## Phosphoproteome of mouse embryonic stem cells after 2-hour cRAF-ErT2 induction in an analogue-sensitive Erk2 background (1 to 236 of 1892)

Mouse embryonic stem cells lacking Erk1 and endogenous Erk2, and expressing an analogue-sensitive Erk2 (Q103A), carry a cRAF-ErT2 fusion that 4-hydroxytamoxifen (4OHT) switches on. Active Raf triggers the MEK–Erk cascade. Cells treated with DMSO were induced with 4OHT for 2 hours or left uninduced, so the comparison shows phosphorylation driven by sustained Raf–MEK–Erk signalling.

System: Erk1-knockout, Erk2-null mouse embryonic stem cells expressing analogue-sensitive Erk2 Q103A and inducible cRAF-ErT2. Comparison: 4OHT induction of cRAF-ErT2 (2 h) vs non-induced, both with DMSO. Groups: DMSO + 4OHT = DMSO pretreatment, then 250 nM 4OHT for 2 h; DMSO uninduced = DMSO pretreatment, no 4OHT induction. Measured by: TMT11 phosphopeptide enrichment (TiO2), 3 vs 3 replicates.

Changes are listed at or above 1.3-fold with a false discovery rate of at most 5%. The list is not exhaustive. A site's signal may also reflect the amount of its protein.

Of 15804 phosphorylation sites compared, 1415 were higher and 477 lower in “DMSO + 4OHT” than in “DMSO uninduced”.

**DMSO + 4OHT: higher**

| Gene | Residue | Protein id | Description | Fold change | Same direction in |
| --- | --- | --- | --- | --- | --- |
| Tmod3 | S71 | Q9JHJ0 | Tropomodulin-3 | 22-fold | 3/3 |
| Ddi2 | S194 | A2ADY9 | Protein DDI1 homolog 2 | 17-fold | 3/3 |
| Camk2d | S315 and/or S319 | Q6PHZ2 | Calcium/calmodulin-dependent protein kinase type II subunit delta | 15-fold | 3/3 |
| Sos1 | S1120 | Q62245 | Son of sevenless homolog 1 | 13-fold | 3/3 |
| Acaca | S23 | Q5SWU9 | Acetyl-CoA carboxylase 1 | 12-fold | 3/3 |
| Ythdc2 | S1216 | B2RR83 | 3'-5' RNA helicase YTHDC2 | 11-fold | 3/3 |
| Xrcc6 | S518 | P23475 | X-ray repair cross-complementing protein 6 | 11-fold | 3/3 |
| Washc2 | S870 | Q6PGL7 | WASH complex subunit 2 | 10-fold | 3/3 |
| Skt | S1550 | A2AQ25 | Sickle tail protein | 9.7-fold | 3/3 |
| Hdlbp | S645 | Q8VDJ3 | Vigilin | 9.6-fold | 3/3 |
| Washc2 | S832 | Q6PGL7 | WASH complex subunit 2 | 9.4-fold | 3/3 |
| Ap3d1 | S754 and/or S755 and/or T758 | O54774 | AP-3 complex subunit delta-1 | 9.2-fold | 3/3 |
| Washc2 | S867 | Q6PGL7 | WASH complex subunit 2 | 9.2-fold | 3/3 |
| Camk2g | S315 | Q923T9 | Calcium/calmodulin-dependent protein kinase type II subunit gamma | 9.1-fold | 3/3 |
| Arid1a | S1927 | A2BH40 | AT-rich interactive domain-containing protein 1A | 8.9-fold | 3/3 |
| She | T66 | Q8BSD5 | SH2 domain-containing adapter protein E | 8.7-fold | 3/3 |
| Fndc3a | S244 | Q8BX90 | Fibronectin type-III domain-containing protein 3A | 8.6-fold | 3/3 |
| Cdc42ep3 | S100 | Q9CQC5 | Cdc42 effector protein 3 | 8.3-fold | 3/3 |
| Plekha7 | T1091 | Q3UIL6 | Pleckstrin homology domain-containing family A member 7 | 7.8-fold | 3/3 |
| Dtnbp1 | S11 | Q91WZ8 | Dysbindin | 7.8-fold | 3/3 |
| Dennd4c | S1221 | A6H8H2 | DENN domain-containing protein 4C | 7.7-fold | 3/3 |
| Sos1 | S1147 | Q62245 | Son of sevenless homolog 1 | 7.4-fold | 3/3 |
| Ulk1 | S622 | O70405 | Serine/threonine-protein kinase ULK1 | 7.2-fold | 3/3 |
| Fam193a | S302 | Q8CGI1 | Protein FAM193A | 7.2-fold | 3/3 |
| Washc2 | S1305 | Q6PGL7 | WASH complex subunit 2 | 7.1-fold | 3/3 |
| Q6PIU9 | S115 | Q6PIU9 | Uncharacterized protein FLJ45252 homolog | 7.1-fold | 3/3 |
| MAPK1 | T185 | P28482 | Mitogen-activated protein kinase 1 | 6.9-fold | 3/3 |
| Phf3 | S660 | B2RQG2 | PHD finger protein 3 | 6.9-fold | 3/3 |
| Gtse1 | S476 | Q8R080 | G2 and S phase-expressed protein 1 | 6.7-fold | 3/3 |
| Ythdc1 | S119 | E9Q5K9 | YTH domain-containing protein 1 | 6.6-fold | 3/3 |
| Rtn4 | S185 | Q99P72 | Reticulon-4 | 6.5-fold | 3/3 |
| Ankrd17 | S1617 | Q99NH0 | Ankyrin repeat domain-containing protein 17 | 6.5-fold | 3/3 |
| Sos1 | S1123 | Q62245 | Son of sevenless homolog 1 | 6.4-fold | 3/3 |
| Camk2g | S319 | Q923T9 | Calcium/calmodulin-dependent protein kinase type II subunit gamma | 6.3-fold | 3/3 |
| Cfl1 | S24 | P18760 | Cofilin-1 | 6.3-fold | 3/3 |
| MAPK1 | Y187 | P28482 | Mitogen-activated protein kinase 1 | 6.3-fold | 3/3 |
| Sos1 | S1153 | Q62245 | Son of sevenless homolog 1 | 6.2-fold | 3/3 |
| Cd2ap | T236 | Q9JLQ0 | CD2-associated protein | 6.1-fold | 3/3 |
| Morc2a | S737 | Q69ZX6 | ATPase MORC2A | 6.1-fold | 3/3 |
| Raph1 | S858 and/or S861 | F2Z3U3 | Ras association (RalGDS/AF-6) and pleckstrin homology domains 1 | 6.1-fold | 3/3 |
| Ybx1/Ybx2/Ybx3 | S100 | P62960 | Y-box-binding protein 1 | 6.1-fold | 3/3 |
| Shroom3 | S756 | Q9QXN0 | Protein Shroom3 | 5.9-fold | 3/3 |
| Phf2 | S899 | Q9WTU0 | Lysine-specific demethylase PHF2 | 5.8-fold | 3/3 |
| Plekhg3 | S603 | Q4VAC9 | Pleckstrin homology domain-containing family G member 3 | 5.8-fold | 3/3 |
| Larp1 | T1050 | Q6ZQ58 | La-related protein 1 | 5.8-fold | 3/3 |
| Prrc2c | S899 | Q3TLH4 | Protein PRRC2C | 5.8-fold | 3/3 |
| Rps6ka1 | T373 | P18653 | Ribosomal protein S6 kinase alpha-1 | 5.7-fold | 3/3 |
| Tpr | S2129 | F6ZDS4 | Nucleoprotein TPR | 5.7-fold | 3/3 |
| Ankrd17 | S222 | Q99NH0 | Ankyrin repeat domain-containing protein 17 | 5.7-fold | 3/3 |
| CCT2 | S260 | P78371 | T-complex protein 1 subunit beta | 5.7-fold | 3/3 |
| Trappc6a | S159 | Q78XR0 | Trafficking protein particle complex subunit 6A | 5.7-fold | 3/3 |
| S1pr2 | S329 | P52592 | Sphingosine 1-phosphate receptor 2 | 5.6-fold | 3/3 |
| Arhgap5 | S765 | P97393 | Rho GTPase-activating protein 5 | 5.5-fold | 3/3 |
| Dennd4c | S1234 | A6H8H2 | DENN domain-containing protein 4C | 5.5-fold | 3/3 |
| Inpp5k | S301 | Q8C5L6 | Inositol polyphosphate 5-phosphatase K | 5.5-fold | 3/3 |
| Pik3c2a | S1553 | Q61194 | Phosphatidylinositol 4-phosphate 3-kinase C2 domain-containing subunit alpha | 5.4-fold | 3/3 |
| Sos1 | S1118 | Q62245 | Son of sevenless homolog 1 | 5.4-fold | 3/3 |
| Cnot3 | S297 | Q8K0V4 | CCR4-NOT transcription complex subunit 3 | 5.4-fold | 3/3 |
| Ahnak | S5630 | E9Q616 | AHNAK nucleoprotein | 5.3-fold | 3/3 |
| Cc2d1b | S455 | Q8BRN9 | Coiled-coil and C2 domain-containing protein 1B | 5.3-fold | 3/3 |
| Rhbdf2 | S83 | Q80WQ6 | Inactive rhomboid protein 2 | 5.2-fold | 3/3 |
| Rhbdf2 | S293 | Q80WQ6 | Inactive rhomboid protein 2 | 5.2-fold | 3/3 |
| Mki67 | T1664 | E9PVX6 | Proliferation marker protein Ki-67 | 5.2-fold | 3/3 |
| OXR1 | S201 | Q8N573 | Oxidation resistance protein 1 | 5.2-fold | 3/3 |
| SSR1 | S281 and/or S284 | P43307 | Translocon-associated protein subunit alpha | 5.2-fold | 3/3 |
| Nufip2 | T628 | Q5F2E7 | FMR1-interacting protein NUFIP2 | 5.2-fold | 3/3 |
| Mybbp1a | T1190 | Q7TPV4 | Myb-binding protein 1A | 5.1-fold | 3/3 |
| Ulk1 | S614 | O70405 | Serine/threonine-protein kinase ULK1 | 5.1-fold | 3/3 |
| Igf2r | S2471 | Q07113 | Cation-independent mannose-6-phosphate receptor | 5.1-fold | 3/3 |
| Triobp | T1615 | Q99KW3 | TRIO and F-actin-binding protein | 5-fold | 3/3 |
| FOS | S373 | P01100 | Protein c-Fos | 5-fold | 3/3 |
| Shq1 | S553 | Q7TMX5 | Protein SHQ1 homolog | 5-fold | 3/3 |
| Polr2m | S164 | Q6P6I6 | DNA-directed RNA polymerase II subunit GRINL1A | 5-fold | 3/3 |
| Skt | S1557 | A2AQ25 | Sickle tail protein | 5-fold | 3/3 |
| OXR1 | S204 | Q8N573 | Oxidation resistance protein 1 | 4.9-fold | 3/3 |
| Zc3h11a | S289 | Q6NZF1 | Zinc finger CCCH domain-containing protein 11A | 4.9-fold | 3/3 |
| Pfkfb3 | S507 | A7UAK5 | 6-phosphofructo-2-kinase/fructose-2, 6-biphosphatase 3 splice variant 2 | 4.8-fold | 3/3 |
| Tbc1d1 | S489 | Q60949 | TBC1 domain family member 1 | 4.8-fold | 3/3 |
| Mprip | T623 | P97434 | Myosin phosphatase Rho-interacting protein | 4.8-fold | 3/3 |
| Cep85 | S50 | Q8BMK0 | Centrosomal protein of 85 kDa | 4.8-fold | 3/3 |
| Afdn | S1795 | Q9QZQ1 | Afadin | 4.7-fold | 3/3 |
| Iws1 | T668 | Q8C1D8 | Protein IWS1 homolog | 4.7-fold | 3/3 |
| Dennd4c | Y1235 | A6H8H2 | DENN domain-containing protein 4C | 4.7-fold | 3/3 |
| Ncoa6 | S2047 | Q9JL19 | Nuclear receptor coactivator 6 | 4.7-fold | 3/3 |
| Cenpf | S812 | E9Q3P4 | Centromere protein F | 4.7-fold | 3/3 |
| Morc2a | S741 | Q69ZX6 | ATPase MORC2A | 4.6-fold | 3/3 |
| Cep170/Plin5 | S1150 | Q6A065 | Centrosomal protein of 170 kDa | 4.6-fold | 3/3 |
| Hps1 | S282 | O08983 | BLOC-3 complex member HPS1 | 4.6-fold | 3/3 |
| Wapl | S452 | Q65Z40 | Wings apart-like protein homolog | 4.6-fold | 3/3 |
| Gorasp1 | T216 and/or T220 | Q91X51 | Golgi reassembly-stacking protein 1 | 4.6-fold | 3/3 |
| RPS6KB1 | S441 | P23443 | Ribosomal protein S6 kinase beta-1 | 4.6-fold | 3/3 |
| Arhgap35 | T1173 | Q91YM2 | Rho GTPase-activating protein 35 | 4.6-fold | 3/3 |
| Map1b | S561 | P14873 | Microtubule-associated protein 1B | 4.5-fold | 3/3 |
| Ahnak | S4890 | E9Q616 | AHNAK nucleoprotein | 4.5-fold | 3/3 |
| Slc12a6 | S1029 | Q924N4 | Solute carrier family 12 member 6 | 4.5-fold | 3/3 |
| Syn1 | S62 | O88935 | Synapsin-1 | 4.5-fold | 3/3 |
| Ik | S402 | Q9Z1M8 | Protein Red | 4.5-fold | 3/3 |
| Shroom3 | S755 | Q9QXN0 | Protein Shroom3 | 4.5-fold | 3/3 |
| Herc1 | S2724 | E9PZP8 | HECT-type E3 ubiquitin transferase | 4.5-fold | 3/3 |
| Znf638 | S381 | Q61464 | Zinc finger protein 638 | 4.5-fold | 3/3 |
| Eif2a | S522 | Q8BJW6 | Eukaryotic translation initiation factor 2A | 4.5-fold | 3/3 |
| Zfp36l2 | S127 | P23949 | mRNA decay activator protein ZFP36L2 | 4.5-fold | 3/3 |
| Rps6kb2 | S423 | Q9Z1M4 | Ribosomal protein S6 kinase beta-2 | 4.5-fold | 3/3 |
| Tacc1 | S284 | Q6Y685 | Transforming acidic coiled-coil-containing protein 1 | 4.5-fold | 3/3 |
| Akap12 | T272 | Q9WTQ5 | A-kinase anchor protein 12 | 4.4-fold | 3/3 |
| OXR1 | T203 | Q8N573 | Oxidation resistance protein 1 | 4.4-fold | 3/3 |
| Hbs1l | S148 | Q69ZS7 | HBS1-like protein | 4.4-fold | 3/3 |
| Dbnl | S291 | Q62418 | Drebrin-like protein | 4.4-fold | 3/3 |
| Adgre5 | S816 | Q9Z0M6 | Adhesion G protein-coupled receptor E5 | 4.3-fold | 3/3 |
| Kmt2c | S2811 | Q8BRH4 | Histone-lysine N-methyltransferase 2C | 4.3-fold | 3/3 |
| TXNL4A | S132 | P83876 | Thioredoxin-like protein 4A | 4.3-fold | 3/3 |
| RPS6KB1 | T444 | P23443 | Ribosomal protein S6 kinase beta-1 | 4.3-fold | 3/3 |
| Mphosph8 | S400 | Q3TYA6 | M-phase phosphoprotein 8 | 4.3-fold | 3/3 |
| Ctps1 | S587 | P70698 | CTP synthase 1 | 4.3-fold | 3/3 |
| Nup214 | S964 | Q80U93 | Nuclear pore complex protein Nup214 | 4.3-fold | 3/3 |
| Clcc1 | S433 | Q99LI2 | Chloride channel CLIC-like protein 1 | 4.3-fold | 3/3 |
| Gigyf1 | S235 | Q99MR1 | GRB10-interacting GYF protein 1 | 4.3-fold | 3/3 |
| Relb | S552 | Q04863 | Transcription factor RelB | 4.2-fold | 3/3 |

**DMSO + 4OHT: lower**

| Gene | Residue | Accession | Description | Fold change | Same direction in |
| --- | --- | --- | --- | --- | --- |
| Naa38 | S29 | Q9D2U5 | N-alpha-acetyltransferase 38, NatC auxiliary subunit | 7.3-fold | 3/3 |
| Naa38 | S25 | Q9D2U5 | N-alpha-acetyltransferase 38, NatC auxiliary subunit | 5.2-fold | 3/3 |
| Bclaf1 | S127 | Q8K019 | Bcl-2-associated transcription factor 1 | 3.9-fold | 3/3 |
| Srrm2 | S1543 | Q8BTI8 | Serine/arginine repetitive matrix protein 2 | 3.8-fold | 3/3 |
| Rsf1 | S1286 | E9PWW9 | Remodeling and spacing factor 1 | 3.7-fold | 3/3 |
| Bclaf1 | S125 | Q8K019 | Bcl-2-associated transcription factor 1 | 3.6-fold | 3/3 |
| Slu7 | S514 | Q8BHJ9 | Pre-mRNA-splicing factor SLU7 | 3.5-fold | 3/3 |
| Slu7 | S512 | Q8BHJ9 | Pre-mRNA-splicing factor SLU7 | 3.4-fold | 3/3 |
| Ranbp2 | S2330 | Q9ERU9 | E3 SUMO-protein ligase RanBP2 | 3.3-fold | 3/3 |
| Map9 | S414 | Q3TRR0 | Microtubule-associated protein 9 | 3.2-fold | 3/3 |
| Picalm | S311 | Q7M6Y3 | Phosphatidylinositol-binding clathrin assembly protein | 3-fold | 3/3 |
| Ranbp2 | T2329 | Q9ERU9 | E3 SUMO-protein ligase RanBP2 | 2.9-fold | 3/3 |
| Toe1 | S288 | Q9D2E2 | Target of EGR1 protein 1 | 2.9-fold | 3/3 |
| Lbr | S90 | Q3U9G9 | Delta(14)-sterol reductase LBR | 2.8-fold | 3/3 |
| Dab2ip | S978 | Q3UHC7 | Disabled homolog 2-interacting protein | 2.8-fold | 3/3 |
| Bclaf1 | S122 | Q8K019 | Bcl-2-associated transcription factor 1 | 2.7-fold | 3/3 |
| Itsn1 | S623 | Q9Z0R4 | Intersectin-1 | 2.7-fold | 3/3 |
| Orc1 | S258 | Q9Z1N2 | Origin recognition complex subunit 1 | 2.6-fold | 3/3 |
| Tmpo | S155 | Q61033 | Lamina-associated polypeptide 2, isoforms alpha/zeta | 2.6-fold | 3/3 |
| Cask | S582 | O70589 | Peripheral plasma membrane protein CASK | 2.5-fold | 3/3 |
| Myo10 | S2061 | F8VQB6 | Unconventional myosin-X | 2.5-fold | 3/3 |
| Kat6b | S372 | Q8BRB7 | Histone acetyltransferase KAT6B | 2.5-fold | 3/3 |
| Znf609 | S433 | Q8BZ47 | Zinc finger protein 609 | 2.4-fold | 3/3 |
| Senp6 | S355 and/or S356 | Q6P7W0 | Sentrin-specific protease 6 | 2.4-fold | 3/3 |
| Rab11fip5 | S545 | Q8R361 | Rab11 family-interacting protein 5 | 2.4-fold | 3/3 |
| Cdca2 | S210 | Q14B71 | Cell division cycle-associated protein 2 | 2.4-fold | 3/3 |
| Zdhhc5 | S593 | Q8VDZ4 | Palmitoyltransferase ZDHHC5 | 2.4-fold | 3/3 |
| Fmn2 | S1166 and/or S1168 | Q9JL04 | Formin-2 | 2.3-fold | 3/3 |
| Zc3h13 | S1297 | E9Q784 | Zinc finger CCCH domain-containing protein 13 | 2.3-fold | 3/3 |
| Lbr | S88 | Q3U9G9 | Delta(14)-sterol reductase LBR | 2.3-fold | 3/3 |
| Rcc2 | S48 | Q8BK67 | Protein RCC2 | 2.3-fold | 3/3 |
| Mrtfa | S492 | Q8K4J6 | Myocardin-related transcription factor A | 2.3-fold | 3/3 |
| Hectd1 | S1572 | Q69ZR2 | E3 ubiquitin-protein ligase HECTD1 | 2.3-fold | 3/3 |
| Hectd1 | S1576 | Q69ZR2 | E3 ubiquitin-protein ligase HECTD1 | 2.3-fold | 3/3 |
| Cdc25a | S287 | P48964 | M-phase inducer phosphatase 1 | 2.2-fold | 3/3 |
| Zc3h13 | S1093 | E9Q784 | Zinc finger CCCH domain-containing protein 13 | 2.2-fold | 3/3 |
| Zscan10 | S516 | Q3URR7 | Zinc finger and SCAN domain-containing protein 10 | 2.2-fold | 3/3 |
| Tspan13 | S143 | Q9D8C2 | Tetraspanin-13 | 2.2-fold | 3/3 |
| Srrt | S26 | Q99MR6 | Serrate RNA effector molecule homolog | 2.2-fold | 3/3 |
| Zc3h13 | S1090 | E9Q784 | Zinc finger CCCH domain-containing protein 13 | 2.2-fold | 3/3 |
| Arhgap39 | S123 | P59281 | Rho GTPase-activating protein 39 | 2.2-fold | 3/3 |
| Erc1 | S7 | Q99MI1 | ELKS/Rab6-interacting/CAST family member 1 | 2.2-fold | 3/3 |
| Dock7 | S452 | Q8R1A4 | Dedicator of cytokinesis protein 7 | 2.2-fold | 3/3 |
| Cxxc1 | S100 | Q9CWW7 | CXXC-type zinc finger protein 1 | 2.2-fold | 3/3 |
| Nufip2 | S213 | Q5F2E7 | FMR1-interacting protein NUFIP2 | 2.2-fold | 3/3 |
| Cobl | S309 | Q5NBX1 | Protein cordon-bleu | 2.2-fold | 3/3 |
| Ppp2r5b | S48 | Q6PD28 | Serine/threonine-protein phosphatase 2A 56 kDa regulatory subunit beta isoform | 2.2-fold | 3/3 |
| Tjp2 | S205 | Q9Z0U1 | Tight junction protein 2 | 2.2-fold | 3/3 |
| Ccpg1 | S189 | Q640L3 | Cell cycle progression protein 1 | 2.2-fold | 3/3 |
| Tnrc6c | T776 | Q3UHC0 | Trinucleotide repeat-containing gene 6C protein | 2.1-fold | 3/3 |
| Mrtfa | T488 | Q8K4J6 | Myocardin-related transcription factor A | 2.1-fold | 3/3 |
| Tjp2 | S136 | Q9Z0U1 | Tight junction protein 2 | 2.1-fold | 3/3 |
| Smtnl2 | S213 | Q8CI12 | Smoothelin-like protein 2 | 2.1-fold | 3/3 |
| Setd5 | S81 and/or S84 | Q5XJV7 | Histone-lysine N-methyltransferase SETD5 | 2.1-fold | 3/3 |
| Ppp2r5b | S46 | Q6PD28 | Serine/threonine-protein phosphatase 2A 56 kDa regulatory subunit beta isoform | 2.1-fold | 3/3 |
| Slain2 | S354 | Q8CI08 | SLAIN motif-containing protein 2 | 2.1-fold | 3/3 |
| Nrbp1 | T232 | Q99J45 | Nuclear receptor-binding protein | 2.1-fold | 3/3 |
| Zc3h13 | S1357 | E9Q784 | Zinc finger CCCH domain-containing protein 13 | 2.1-fold | 3/3 |
| VCPIP1 | S1000 | Q96JH7 | Deubiquitinating protein VCPIP1 | 2-fold | 3/3 |
| Rcc2 | S49 | Q8BK67 | Protein RCC2 | 2-fold | 3/3 |
| VCPIP1 | S994 | Q96JH7 | Deubiquitinating protein VCPIP1 | 2-fold | 3/3 |
| Tlk1 | T78 | Q8C0V0 | Serine/threonine-protein kinase tousled-like 1 | 2-fold | 3/3 |
| Lmo7 | S1604 | E9PYF4 | LIM domain only 7 | 2-fold | 3/3 |
| Kdm3b | S552 | Q6ZPY7 | Lysine-specific demethylase 3B | 2-fold | 3/3 |
| Tenm4 | S25 | Q3UHK6 | Teneurin-4 | 2-fold | 3/3 |
| Setd1b | S1676 and/or S1682 | Q8CFT2 | Histone-lysine N-methyltransferase SETD1B | 2-fold | 3/3 |
| Smarca4 | T1392 | Q3TKT4 | SWI/SNF-related matrix-associated actin-dependent regulator of chromatin subfamily A member 4 | 2-fold | 3/3 |
| Glyr1 | S151 | Q922P9 | Cytokine-like nuclear factor N-PAC | 2-fold | 3/3 |
| Edc3 | S131 | Q8K2D3 | Enhancer of mRNA-decapping protein 3 | 2-fold | 3/3 |
| Orc1 | S255 | Q9Z1N2 | Origin recognition complex subunit 1 | 2-fold | 3/3 |
| Bcar3 | S312 | Q9QZK2 | Breast cancer anti-estrogen resistance protein 3 homolog | 2-fold | 3/3 |
| Atrx | S768 | Q61687 | Transcriptional regulator ATRX | 2-fold | 3/3 |
| Ybx3 | S52 | Q9JKB3 | Y-box-binding protein 3 | 2-fold | 3/3 |
| Acin1 | S661 | Q9JIX8 | Apoptotic chromatin condensation inducer in the nucleus | 2-fold | 3/3 |
| Tenm4 | S29 | Q3UHK6 | Teneurin-4 | 2-fold | 3/3 |
| Arfgap1 | S368 | Q9EPJ9 | ADP-ribosylation factor GTPase-activating protein 1 | 2-fold | 3/3 |
| Tsc22d4 | S165 | Q9EQN3 | TSC22 domain family protein 4 | 2-fold | 3/3 |
| Wwp2 | S211 | Q9DBH0 | NEDD4-like E3 ubiquitin-protein ligase WWP2 | 2-fold | 3/3 |
| Sh3bp5l | S342 | Q99LH9 | SH3 domain-binding protein 5-like | 2-fold | 3/3 |
| VCPIP1 | S998 | Q96JH7 | Deubiquitinating protein VCPIP1 | 2-fold | 3/3 |
| Arl14ep | S130 | Q8BIX3 | ARL14 effector protein | 1.9-fold | 3/3 |
| E2f8 | S412 | Q58FA4 | Transcription factor E2F8 | 1.9-fold | 3/3 |
| Rpl29 | S138 | P47915 | Large ribosomal subunit protein eL29 | 1.9-fold | 3/3 |
| Rif1 | S1414 | Q6PR54 | Telomere-associated protein RIF1 | 1.9-fold | 3/3 |
| Zc3h13 | S1295 | E9Q784 | Zinc finger CCCH domain-containing protein 13 | 1.9-fold | 3/3 |
| Ahnak | S5557 | E9Q616 | AHNAK nucleoprotein | 1.9-fold | 3/3 |
| Tsc22d4 | S123 | Q9EQN3 | TSC22 domain family protein 4 | 1.9-fold | 3/3 |
| Edc4 | S486 | Q3UJB9 | Enhancer of mRNA-decapping protein 4 | 1.9-fold | 3/3 |
| Dlc1 | S89 | Q9R0Z9 | Rho GTPase-activating protein 7 | 1.9-fold | 3/3 |
| Ticrr | S953 | Q8BQ33 | Treslin | 1.9-fold | 3/3 |
| Hirip3 | S106 | Q8BLH7 | HIRA-interacting protein 3 | 1.9-fold | 3/3 |
| Wrnip1 | S91 and/or S92 | Q91XU0 | ATPase WRNIP1 | 1.9-fold | 3/3 |
| Smarcad1 | S211 and/or S212 | Q04692 | SWI/SNF-related matrix-associated actin-dependent regulator of chromatin subfamily A containing DEAD/H box 1 | 1.9-fold | 3/3 |
| Wnk1 | S2367 | P83741 | Serine/threonine-protein kinase WNK1 | 1.9-fold | 3/3 |
| Cdv3 | S63 | Q4VAA2 | Protein CDV3 | 1.9-fold | 3/3 |
| Gnl2 | S647 | Q99LH1 | Nucleolar GTP-binding protein 2 | 1.9-fold | 3/3 |
| Ccpg1 | S191 | Q640L3 | Cell cycle progression protein 1 | 1.9-fold | 3/3 |
| Mapre2 | S218 | Q8R001 | Microtubule-associated protein RP/EB family member 2 | 1.9-fold | 3/3 |
| Nfx1 | S126 | B1AY10 | Transcriptional repressor NF-X1 | 1.9-fold | 3/3 |
| Zfp273 | S500 | Q7M6W8 | Zinc finger protein 271 | 1.9-fold | 3/3 |
| Bcl6 | S458 | P41183 | B-cell lymphoma 6 protein homolog | 1.9-fold | 3/3 |
| Hirip3 | S451 | Q8BLH7 | HIRA-interacting protein 3 | 1.9-fold | 3/3 |
| Smarcad1 | S213 | Q04692 | SWI/SNF-related matrix-associated actin-dependent regulator of chromatin subfamily A containing DEAD/H box 1 | 1.9-fold | 3/3 |
| Ybx1 | S174 | P62960 | Y-box-binding protein 1 | 1.9-fold | 3/3 |
| Orc1 | Y261 | Q9Z1N2 | Origin recognition complex subunit 1 | 1.9-fold | 3/3 |
| Niban1 | S580 | Q3UW53 | Protein Niban 1 | 1.9-fold | 3/3 |
| Bclaf1 | S756 | Q8K019 | Bcl-2-associated transcription factor 1 | 1.9-fold | 3/3 |
| Rbl1 | S650 | Q64701 | Retinoblastoma-like protein 1 | 1.9-fold | 3/3 |
| STAT3 | Y705 | P40763 | Signal transducer and activator of transcription 3 | 1.8-fold | 3/3 |
| Prpf38b | S5 | Q80SY5 | Pre-mRNA-splicing factor 38B | 1.8-fold | 3/3 |
| Fignl1 | S374 | Q8BPY9 | Fidgetin-like protein 1 | 1.8-fold | 3/3 |
| TRAPPC14 | S495 | Q8WVR3 | Trafficking protein particle complex subunit 14 | 1.8-fold | 3/3 |
| Acin1 | S657 | Q9JIX8 | Apoptotic chromatin condensation inducer in the nucleus | 1.8-fold | 3/3 |
| Mcm4 | T101 | P49717 | DNA replication licensing factor MCM4 | 1.8-fold | 3/3 |
| Acin1 | S655 | Q9JIX8 | Apoptotic chromatin condensation inducer in the nucleus | 1.8-fold | 3/3 |
| Usp39 | S81 | Q3TIX9 | Ubiquitin carboxyl-terminal hydrolase 39 | 1.8-fold | 3/3 |
| Srrm2 | S1924 | Q8BTI8 | Serine/arginine repetitive matrix protein 2 | 1.8-fold | 3/3 |
| Chd8 | S552 | Q09XV5 | Chromodomain-helicase-DNA-binding protein 8 | 1.8-fold | 3/3 |

The largest increases include classic Erk-dependent feedback sites on Sos1 (S1120, S1147), the activation loop of the transgenic Erk2 (MAPK1 T185), Ulk1 S622, and acetyl-CoA carboxylase S23. Decreases include nuclear proteins involved in splicing and chromatin, such as Bclaf1, Srrm2, Slu7 and Rsf1.